# Probable diguanylate cyclase DgcE (dgcE) in Escherichia coli

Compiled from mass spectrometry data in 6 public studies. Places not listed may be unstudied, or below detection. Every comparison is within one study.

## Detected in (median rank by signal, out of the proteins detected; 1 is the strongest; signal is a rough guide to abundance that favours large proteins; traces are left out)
  cultured cells  no. 1200 of 2300 (6 studies, 1000 to 1800)

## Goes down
  Escherichia coli K-12 cells | editing-deficient IleRS vs wild-type IleRS, both with clpB deletion and norvaline added | 2.3-fold (n=4)
  Escherichia coli BW25113 cells grown in Mueller Hinton broth, stationary phase | tolC ybjP double deletion vs wild type, stationary phase | 1.5-fold (n=3)